**Danio rerio asph – Aspartyl/asparaginyl beta-hydroxylase isoform X4**

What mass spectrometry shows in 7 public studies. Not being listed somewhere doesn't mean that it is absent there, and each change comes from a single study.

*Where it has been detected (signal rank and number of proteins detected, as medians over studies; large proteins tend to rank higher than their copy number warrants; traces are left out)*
larval trunk: no. 660 of 5700 (1 study)
embryo: no. 1100 of 5700 (2 studies)
gastrointestinal tract: no. 870 of 1700 (1 study)
PAC2 cells: no. 2400 of 6400 (1 study)
liver: no. 2900 of 5200 (1 study)

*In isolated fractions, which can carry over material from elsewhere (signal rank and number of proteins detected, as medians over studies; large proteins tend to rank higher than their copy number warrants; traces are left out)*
lens, cortex: no. 440 of 1600 (1 study)

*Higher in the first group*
day 28 (late stationary phase) vs day 4 (early exponential phase), in zebrafish PAC2 embryonic cell line cultured cells: 2.4-fold (n=3)